Title: Hspb9 (Heat shock protein beta-9) in Mus musculus [Q9DAM3]

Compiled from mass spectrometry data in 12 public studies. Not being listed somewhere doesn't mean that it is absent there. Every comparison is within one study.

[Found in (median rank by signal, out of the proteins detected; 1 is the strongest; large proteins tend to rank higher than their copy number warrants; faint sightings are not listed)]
* sperm; no. 1100 of 4200 (3 studies, 530 to 1100)
* testis; no. 1700 of 5200 (5 studies, 1500 to 3900)
* round spermatids; no. 3600 of 6100 (2 studies, 3500 to 3700)

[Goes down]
* Tmem232 knockout vs wild type, in sperm from the cauda epididymis of 8-week-old male mice: 5.3-fold (n=3)
* human aromatase overexpression (AROM+) vs wild type, in testis of 11-month-old male mice: 3.2-fold (n=3)
* Mov10l1 conditional knockout vs littermate control, in testes of adult mice: 3.9-fold (n=5)
* NHWD870 (4 mg/kg, 3 weeks) vs untreated, in testis of six-week-old male C57 mice: 2-fold (n=3)